# Protein changes in the rat heart primordium at heartbeat initiation on embryonic day 10.0

Heart primordia from Wistar rat embryos at embryonic day 10.0 were sorted by shape: a flat centre was taken as before the first heartbeat, and a convex, thickened centre as after it. Beating itself was not observed, to avoid protein breakdown. Pooled primordia were analysed by data-independent acquisition mass spectrometry.

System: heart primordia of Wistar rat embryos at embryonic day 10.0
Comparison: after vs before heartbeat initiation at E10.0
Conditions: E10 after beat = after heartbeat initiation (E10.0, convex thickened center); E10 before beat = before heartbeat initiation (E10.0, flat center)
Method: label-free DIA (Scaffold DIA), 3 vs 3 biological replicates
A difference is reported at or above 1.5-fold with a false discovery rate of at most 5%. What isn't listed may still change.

Of 7190 proteins compared, 18 were higher and 2 lower in “E10 after beat” than in “E10 before beat”.

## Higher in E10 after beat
Myom1, Myomesin 1 | 5.8x, q=0.02
Hspb2, Heat shock protein beta-2 | 4.6x, q=0.05
Synpo2l, Synaptopodin 2-like | 3.7x, q=0.02
Nebl, Nebulette | 3.3x, q=0.02
Gins2, DNA replication complex GINS protein PSF2 | 3.2x, q=0.05
Myh7, Myosin-7 | 2.9x, q=0.05
Myl7, Myosin light chain 7 | 2.8x, q=0.03
Myl3, Myosin light chain 3 | 2.7x, q=0.05
Myh6, Myosin-6 | 2.6x, q=0.007
Mylk3, Myosin light chain kinase 3 | 2.4x, q=0.04
Tnnc1, Cardiac troponin C | 2.3x, q=0.03
Smyd1, RCG56113, isoform CRA_a | 2.1x, q=0.01
Actn2, Actinin alpha 2 | 2.1x, q=0.03
Tnni1, Troponin I, slow skeletal muscle | 1.9x, q=0.03
Myl4, Myosin light chain 4 | 1.9x, q=0.05
Dynlrb1, Dynein light chain roadblock-type 1 | 1.9x, q=0.02
Palm2, Paralemmin 2 | 1.8x, q=0.03
Nexn, Nexilin | 1.7x, q=0.05

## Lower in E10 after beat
Ccdc18, Coiled-coil domain-containing 18 | 6.3x, q=0.02
Siva1, Apoptosis regulatory protein Siva | 3.6x, q=0.03

The proteins higher after heartbeat onset are mostly myofibril components and assembly factors: myomesin, nebulette, cardiac myosin heavy chains Myh6 and Myh7, the light chains Myl3, Myl4 and Myl7, troponin C, alpha-actinin-2, nexilin and myosin light chain kinase 3. Most of them rise much further by the heart-tube stage a day later. This fits the first myofilament bundles forming just as the heart starts to beat.